# Phosphate cytidylyltransferase 1, choline, alpha (PCYT1A), Gallus gallus [A0A3Q3AGL8]

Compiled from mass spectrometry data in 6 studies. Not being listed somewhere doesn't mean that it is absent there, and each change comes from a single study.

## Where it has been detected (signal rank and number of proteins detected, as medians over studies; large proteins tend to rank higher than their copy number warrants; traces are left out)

  chondrogenic micromass culture [#1600 of 5900 (1 study)]
  bursa of Fabricius (Gallus gallus with Reticuloendotheliosis virus) [#1900 of 5600 (1 study)]
  DT40 cells [#2500 of 5100 (2 studies)]
  liver [#3600 of 5300 (1 study)]

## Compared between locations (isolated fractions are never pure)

  migrasomes (collagen) vs cell body, in Gallus gallus embryo cells: 2.7× lower (n=3)
  migrasomes (trypsin) vs cell body, in Gallus gallus embryo cells: 3× lower (n=2)